# Rattus norvegicus Prrx1, Paired mesoderm homeobox protein 1 [P63014]

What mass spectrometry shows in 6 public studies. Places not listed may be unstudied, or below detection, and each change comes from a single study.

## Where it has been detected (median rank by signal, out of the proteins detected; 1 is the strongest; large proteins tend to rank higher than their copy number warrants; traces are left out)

- atrial cardiomyocytes: no. 1100 of 4400 (1 study)
- bone marrow mesenchymal stromal cells: no. 2500 of 7300 (1 study)
- cardiomyocytes: no. 2400 of 4000 (1 study)
- heart primordium: no. 4800 of 7200 (1 study)

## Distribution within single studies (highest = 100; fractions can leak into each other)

- tumor cell spheroids 100, microvascular fragment spheroids 57, angiotumoroids 26

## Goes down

- angiotumoroids of primary rat breast tumor cells co-cultured with adipose-derived microvascular fragments in low-attachment culture vs spheroids of primary rat breast tumor cells grown in low-attachment culture | angiotumoroid (tumor cells plus microvascular fragments) vs tumor cell spheroid | 3.7x (n=4)
- angiotumoroids of primary rat breast tumor cells co-cultured with adipose-derived microvascular fragments in low-attachment culture vs spheroids of rat adipose-derived microvascular fragments grown in low-attachment culture | angiotumoroid (tumor cells plus microvascular fragments) vs microvascular fragment spheroid | 2.1x (n=4)

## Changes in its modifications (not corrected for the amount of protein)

- S167 phosphorylation (P63014): differentiated rat L6 myotubes | thapsigargin vs untreated | quantified only in thapsigargin (n=4)
- S169 phosphorylation (P63014): differentiated rat L6 myotubes | thapsigargin vs untreated | quantified only in thapsigargin (n=4)
- T71 phosphorylation (P63014): differentiated rat L6 myotubes | aripiprazole vs untreated | quantified only in aripiprazole (n=4)